Title: UGT2A2 (UDP-glucuronosyltransferase 2A2) in Homo sapiens [P0DTE5]

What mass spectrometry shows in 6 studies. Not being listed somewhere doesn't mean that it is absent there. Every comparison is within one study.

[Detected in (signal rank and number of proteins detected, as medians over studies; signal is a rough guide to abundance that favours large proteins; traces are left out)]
- colon goblet cells — rank 2400 of 6800 (1 study)
- kidney tubules — rank 2400 of 5000 (1 study)
- colon organoids — rank 3800 of 7500 (1 study)
- HepG2 cells — rank 3900 of 7700 (3 studies, 3000 to 4000)
- transplanted colon organoids — rank 3300 of 4700 (1 study)
- colorectal tumor — rank 5500 of 10000 (1 study)